**Os08g0439100 (Os08g0439100 protein) in Oryza sativa**

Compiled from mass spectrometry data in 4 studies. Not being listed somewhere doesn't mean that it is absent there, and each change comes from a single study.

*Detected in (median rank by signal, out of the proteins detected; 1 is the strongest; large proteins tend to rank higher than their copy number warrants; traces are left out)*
- shoot (Oryza sativa with Rhizoctonia solani) [no. 1800 of 4300 (1 study)]
- shoot [no. 1800 of 4300 (1 study)]
- leaf [no. 3200 of 7000 (2 studies, 1700 to 4700)]

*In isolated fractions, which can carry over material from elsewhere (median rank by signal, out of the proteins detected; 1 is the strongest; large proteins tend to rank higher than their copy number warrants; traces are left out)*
- leaf, plasma membrane [no. 290 of 2000 (1 study)]
- shoot, extracellular vesicles [no. 500 of 3900 (1 study)]
- etiolated seedling, plasma membrane [no. 310 of 1500 (1 study)]
- shoot, extracellular vesicles (Oryza sativa with Rhizoctonia solani) [no. 600 of 3300 (1 study)]
- leaf sheath, plasma membrane [no. 560 of 1900 (1 study)]